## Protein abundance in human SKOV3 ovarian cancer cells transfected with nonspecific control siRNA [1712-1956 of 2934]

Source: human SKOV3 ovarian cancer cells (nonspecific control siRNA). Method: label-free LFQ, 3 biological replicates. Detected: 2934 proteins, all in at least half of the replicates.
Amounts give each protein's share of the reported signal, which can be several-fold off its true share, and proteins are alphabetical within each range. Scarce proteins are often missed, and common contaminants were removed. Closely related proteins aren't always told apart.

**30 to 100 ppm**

| gene | protein name |
| --- | --- |
| ACAA1 | 3-ketoacyl-CoA thiolase, peroxisomal |
| ACY1 | Aminoacylase-1 |
| ADCY9 | Adenylate cyclase type 9 |
| ADRM1 | Proteasomal ubiquitin receptor ADRM1 |
| AHCYL1 | S-adenosylhomocysteine hydrolase-like protein 1 |
| AK3 | GTP:AMP phosphotransferase AK3, mitochondrial |
| AKAP12 | A-kinase anchor protein 12 |
| AKR1C2 | Aldo-keto reductase family 1 member C2 |
| AKT1S1 | Proline-rich AKT1 substrate 1 |
| ALAD | Delta-aminolevulinic acid dehydratase |
| ANKHD1 | Ankyrin repeat and KH domain-containing protein 1 |
| AP3S1 | AP-3 complex subunit sigma-1 |
| APOO | MICOS complex subunit MIC26 |
| APP | Amyloid-beta precursor protein |
| ARFGAP3 | ADP-ribosylation factor GTPase-activating protein 3 |
| ARHGAP12 | Rho GTPase-activating protein 12 |
| ARHGEF1 | Rho guanine nucleotide exchange factor 1 |
| ARL8B | ADP-ribosylation factor-like protein 8B |
| ATG3 | Ubiquitin-like-conjugating enzyme ATG3 |
| ATG7 | Ubiquitin-like modifier-activating enzyme ATG7 |
| ATP2B4 | Plasma membrane calcium-transporting ATPase 4 |
| ATP6V0A1 | V-type proton ATPase 116 kDa subunit a 1 |
| ATP6V1H | V-type proton ATPase subunit H |
| BAG2 | BAG family molecular chaperone regulator 2 |
| BAG5 | BAG family molecular chaperone regulator 5 |
| BAX | Apoptosis regulator BAX |
| BCAS2 | Pre-mRNA-splicing factor SPF27 |
| BCCIP | BRCA2 and CDKN1A-interacting protein |
| BOD1L1 | Biorientation of chromosomes in cell division protein 1-like 1 |
| BPNT1 | 3'(2'),5'-bisphosphate nucleotidase 1 |
| C3 | Complement C3 |
| CARHSP1 | Calcium-regulated heat-stable protein 1 |
| CAVIN3 | Caveolae-associated protein 3 |
| CBFB | Core-binding factor subunit beta |
| CBX1 | Chromobox protein homolog 1 |
| CCDC22 | Coiled-coil domain-containing protein 22 |
| CCDC6 | Coiled-coil domain-containing protein 6 |
| CD2AP | CD2-associated protein |
| CD70 | CD70 antigen |
| CDKN2AIP | CDKN2A-interacting protein |
| CEP170 | Centrosomal protein of 170 kDa |
| CES2 | Cocaine esterase |
| CHERP | Calcium homeostasis endoplasmic reticulum protein |
| CHORDC1 | Cysteine and histidine-rich domain-containing protein 1 |
| CIAPIN1 | Anamorsin |
| CLCN7 | H(+)/Cl(-) exchange transporter 7 |
| CLPTM1 | Putative lipid scramblase CLPTM1 |
| COMMD3 | COMM domain-containing protein 3 |
| COPS5 | COP9 signalosome complex subunit 5 |
| COX6C | Cytochrome c oxidase subunit 6C |
| CPM | Carboxypeptidase M |
| CPSF3 | Cleavage and polyadenylation specificity factor subunit 3 |
| CPT2 | Carnitine O-palmitoyltransferase 2, mitochondrial |
| CRK | Adapter molecule crk |
| CSTF2 | Cleavage stimulation factor subunit 2 |
| CSTF3 | Cleavage stimulation factor subunit 3 |
| CTSZ | Cathepsin Z |
| CUL4B | Cullin-4B |
| DARS2 | Aspartate--tRNA ligase, mitochondrial |
| DBNL | Drebrin-like protein |
| DDI2 | Protein DDI1 homolog 2 |
| DDX19A | ATP-dependent RNA helicase DDX19A |
| DERA | Deoxyribose-phosphate aldolase |
| DIS3 | Exosome complex exonuclease RRP44 |
| DOCK7 | Dedicator of cytokinesis protein 7 |
| DR1 | Protein Dr1 |
| DUT | Deoxyuridine 5'-triphosphate nucleotidohydrolase, mitochondrial |
| DYNLT1 | Dynein light chain Tctex-type 1 |
| ECE1 | Endothelin-converting enzyme 1 |
| EIF2B1 | Translation initiation factor eIF2B subunit alpha |
| EIF2B4 | Translation initiation factor eIF2B subunit delta |
| EMD | Emerin |
| EML4 | Echinoderm microtubule-associated protein-like 4 |
| ENO2 | Gamma-enolase |
| ERGIC2 | Endoplasmic reticulum-Golgi intermediate compartment protein 2 |
| FAHD2A/FAHD2B | Oxaloacetate tautomerase FAHD2A, mitochondrial |
| FKBP15 | FK506-binding protein 15 |
| FMNL2 | Formin-like protein 2 |
| GADD45GIP1 | Large ribosomal subunit protein mL64 |
| GALK1 | Galactokinase |
| GAPVD1 | GTPase-activating protein and VPS9 domain-containing protein 1 |
| GCLC | Glutamate--cysteine ligase catalytic subunit |
| GFUS | GDP-L-fucose synthase |
| GNPNAT1 | Glucosamine 6-phosphate N-acetyltransferase |
| GOLGA5 | Golgin subfamily A member 5 |
| GPT2 | Alanine aminotransferase 2 |
| GPX1 | Glutathione peroxidase 1 |
| GPX4 | Phospholipid hydroperoxide glutathione peroxidase GPX4 |
| GRN | Progranulin |
| GTF2F2 | General transcription factor IIF subunit 2 |
| GTPBP1 | GTP-binding protein 1 |
| H1-1 | Histone H1.1 |
| HACD3 | Very-long-chain (3R)-3-hydroxyacyl-CoA dehydratase 3 |
| HDAC1 | Histone deacetylase 1 |
| HEATR1 | HEAT repeat-containing protein 1 |
| HERC4 | Probable E3 ubiquitin-protein ligase HERC4 |
| HIP1R | Huntingtin-interacting protein 1-related protein |
| HYPK | Huntingtin-interacting protein K |
| IFI35 | Interferon-induced 35 kDa protein |
| IKBIP | Inhibitor of nuclear factor kappa-B kinase-interacting protein |
| ISOC2 | Isochorismatase domain-containing protein 2 |
| ITPK1 | Inositol-tetrakisphosphate 1-kinase |
| ITSN2 | Intersectin-2 |
| IWS1 | Protein IWS1 homolog |
| KDSR | 3-ketodihydrosphingosine reductase |
| LAMB3 | Laminin subunit beta-3 |
| LAMC1 | Laminin subunit gamma-1 |
| LAMTOR5 | Ragulator complex protein LAMTOR5 |
| LEMD2 | LEM domain-containing protein 2 |
| LHPP | Phospholysine phosphohistidine inorganic pyrophosphate phosphatase |
| LIN7C/LIN7A | Protein lin-7 homolog C |
| LLGL2 | LLGL scribble cell polarity complex component 2 |
| LNPEP | Leucyl-cystinyl aminopeptidase |
| LRATD2 | Protein LRATD2 |
| LSM3 | U6 snRNA-associated Sm-like protein LSm3 |
| MAPK14 | Mitogen-activated protein kinase 14 |
| MBOAT7 | Membrane-bound acylglycerophosphatidylinositol O-acyltransferase MBOAT7 |
| MPRIP | Myosin phosphatase Rho-interacting protein |
| MRE11 | Double-strand break repair protein MRE11 |
| MRPL10 | Large ribosomal subunit protein uL10m |
| MRPL13 | Large ribosomal subunit protein uL13m |
| MRPL15 | Large ribosomal subunit protein uL15m |
| MRPL24 | Large ribosomal subunit protein uL24m |
| MRPL3 | Large ribosomal subunit protein uL3m |
| MRPL45 | Large ribosomal subunit protein mL45 |
| MSH2 | DNA mismatch repair protein Msh2 |
| MTX1 | Metaxin-1 |
| MVB12A | Multivesicular body subunit 12A |
| MYO5A | Unconventional myosin-Va |
| NAA50 | N-alpha-acetyltransferase 50 |
| NCBP1 | Nuclear cap-binding protein subunit 1 |
| NDRG3 | Protein NDRG3 |
| NELFCD | Negative elongation factor C/D |
| NHERF1 | Na(+)/H(+) exchange regulatory cofactor NHE-RF1 |
| NIT1 | Deaminated glutathione amidase |
| NMI | N-myc-interactor |
| NPC2 | NPC intracellular cholesterol transporter 2 |
| NQO2 | Ribosyldihydronicotinamide dehydrogenase [quinone] |
| NUDT2 | Bis(5'-nucleosyl)-tetraphosphatase [asymmetrical] |
| NUDT9 | ADP-ribose pyrophosphatase, mitochondrial |
| NUP107 | Nuclear pore complex protein Nup107 |
| NXN | Nucleoredoxin |
| OAS2 | 2'-5'-oligoadenylate synthase 2 |
| OSBPL8 | Oxysterol-binding protein-related protein 8 |
| OXCT1 | Succinyl-CoA:3-ketoacid coenzyme A transferase 1, mitochondrial |
| PAWR | PRKC apoptosis WT1 regulator protein |
| PDCD11 | Protein RRP5 homolog |
| PDHX | Pyruvate dehydrogenase protein X component, mitochondrial |
| PDLIM7 | PDZ and LIM domain protein 7 |
| PDP1 | [Pyruvate dehydrogenase [acetyl-transferring]]-phosphatase 1, mitochondrial |
| PEPD | Xaa-Pro dipeptidase |
| PFAS | Phosphoribosylformylglycinamidine synthase |
| PHF3 | PHD finger protein 3 |
| PHLDA1 | Pleckstrin homology-like domain family A member 1 |
| PLCD3 | 1-phosphatidylinositol 4,5-bisphosphate phosphodiesterase delta-3 |
| PLOD2 | Procollagen-lysine,2-oxoglutarate 5-dioxygenase 2 |
| PNPLA6 | Patatin-like phospholipase domain-containing protein 6 |
| POLR2A | DNA-directed RNA polymerase II subunit RPB1 |
| POLR2B | DNA-directed RNA polymerase II subunit RPB2 |
| PPFIBP1 | Liprin-beta-1 |
| PPID | Peptidyl-prolyl cis-trans isomerase D |
| PRMT5 | Protein arginine N-methyltransferase 5 |
| PRPF3 | U4/U6 small nuclear ribonucleoprotein Prp3 |
| PRPF31 | U4/U6 small nuclear ribonucleoprotein Prp31 |
| PRPF40A | Pre-mRNA-processing factor 40 homolog A |
| PSMD10 | 26S proteasome non-ATPase regulatory subunit 10 |
| PSMF1 | Proteasome inhibitor PI31 subunit |
| PTCD3 | Small ribosomal subunit protein mS39 |
| PTK2 | Focal adhesion kinase 1 |
| PUDP | Pseudouridine-5'-phosphatase |
| PUM1 | Pumilio homolog 1 |
| PURA | Transcriptional activator protein Pur-alpha |
| PUS1 | Pseudouridylate synthase 1 homolog |
| RAB32 | Ras-related protein Rab-32 |
| RAB3GAP1 | Rab3 GTPase-activating protein catalytic subunit |
| RAD21 | Double-strand-break repair protein rad21 homolog |
| RBM4 | RNA-binding protein 4 |
| RCN2 | Reticulocalbin-2 |
| RFC4 | Replication factor C subunit 4 |
| RIOX1 | Ribosomal oxygenase 1 |
| RMDN1 | Regulator of microtubule dynamics protein 1 |
| RNMT | mRNA cap guanine-N(7) methyltransferase |
| ROCK1 | Rho-associated protein kinase 1 |
| RPRD1A | Regulation of nuclear pre-mRNA domain-containing protein 1A |
| RPRD1B | Regulation of nuclear pre-mRNA domain-containing protein 1B |
| RPS10 | Small ribosomal subunit protein eS10 |
| RPS15 | Small ribosomal subunit protein uS19 |
| RPS18 | Small ribosomal subunit protein uS13 |
| RRAGC | Ras-related GTP-binding protein C |
| RRAS | Ras-related protein R-Ras |
| SCRN2 | Secernin-2 |
| SCYL1 | N-terminal kinase-like protein |
| SEC11A | Signal peptidase complex catalytic subunit SEC11A |
| SEC14L2 | SEC14-like protein 2 |
| SEL1L | Protein sel-1 homolog 1 |
| SF3B5 | Splicing factor 3B subunit 5 |
| SGPL1 | Sphingosine-1-phosphate lyase 1 |
| SKIC2 | Superkiller complex protein 2 |
| SKIC3 | Superkiller complex protein 3 |
| SLC25A12 | Electrogenic aspartate/glutamate antiporter SLC25A12, mitochondrial |
| SNAP29 | Synaptosomal-associated protein 29 |
| SNRPB2 | U2 small nuclear ribonucleoprotein B'' |
| SNRPF | Small nuclear ribonucleoprotein F |
| SPART | Spartin |
| SPTLC1 | Serine palmitoyltransferase 1 |
| SRPRA | Signal recognition particle receptor subunit alpha |
| SRPRB | Signal recognition particle receptor subunit beta |
| SRSF5 | Serine/arginine-rich splicing factor 5 |
| STAG2 | Cohesin subunit SA-2 |
| STRN | Striatin |
| STT3B | Dolichyl-diphosphooligosaccharide--protein glycosyltransferase subunit STT3B |
| SYAP1 | Synapse-associated protein 1 |
| SYNGR2 | Synaptogyrin-2 |
| TACC1 | Transforming acidic coiled-coil-containing protein 1 |
| TACO1 | Translational activator of cytochrome c oxidase 1 |
| TAP2 | Antigen peptide transporter 2 |
| TCERG1 | Transcription elongation regulator 1 |
| TIMM9 | Mitochondrial import inner membrane translocase subunit Tim9 |
| TNFAIP2 | Tumor necrosis factor alpha-induced protein 2 |
| TNIP1 | TNFAIP3-interacting protein 1 |
| TRIOBP | TRIO and F-actin-binding protein |
| TRIP11 | Thyroid receptor-interacting protein 11 |
| TTC1 | Tetratricopeptide repeat protein 1 |
| TXN2 | Thioredoxin, mitochondrial |
| UACA | Uveal autoantigen with coiled-coil domains and ankyrin repeats |
| UBE2O | (E3-independent) E2 ubiquitin-conjugating enzyme |
| UBE3A | Ubiquitin-protein ligase E3A |
| UBLCP1 | Ubiquitin-like domain-containing CTD phosphatase 1 |
| UCHL3 | Ubiquitin carboxyl-terminal hydrolase isozyme L3 |
| UQCRFS1 | Cytochrome b-c1 complex subunit Rieske, mitochondrial |
| USP24 | Ubiquitin carboxyl-terminal hydrolase 24 |
| USP39 | Ubiquitin carboxyl-terminal hydrolase 39 |
| USP47 | Ubiquitin carboxyl-terminal hydrolase 47 |
| VAC14 | Protein VAC14 homolog |
| VAV2 | Guanine nucleotide exchange factor VAV2 |
| VPS37A | Vacuolar protein sorting-associated protein 37A |
| VPS4A | Vacuolar protein sorting-associated protein 4A |
| WASHC4 | WASH complex subunit 4 |
| WDR11 | WD repeat-containing protein 11 |
| WDR18 | WD repeat-containing protein 18 |
| WDR5 | WD repeat-containing protein 5 |
| XPC | DNA repair protein complementing XP-C cells |
| ZC3H15 | Zinc finger CCCH domain-containing protein 15 |
| ZCCHC8 | Zinc finger CCHC domain-containing protein 8 |
| ZYX | Zyxin |